thrS (threonine--tRNA ligase), Haloferax volcanii

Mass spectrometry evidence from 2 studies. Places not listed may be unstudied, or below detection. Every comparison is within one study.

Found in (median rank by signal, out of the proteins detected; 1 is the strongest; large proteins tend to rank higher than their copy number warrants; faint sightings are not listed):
• cultured cells  no. 97 of 2200 (1 study)

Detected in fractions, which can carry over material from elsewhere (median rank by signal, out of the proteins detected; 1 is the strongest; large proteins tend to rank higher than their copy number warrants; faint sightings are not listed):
• cultured cells, soluble fraction  no. 110 of 2200 (1 study)
• cultured cells, membranes  no. 230 of 2200 (1 study)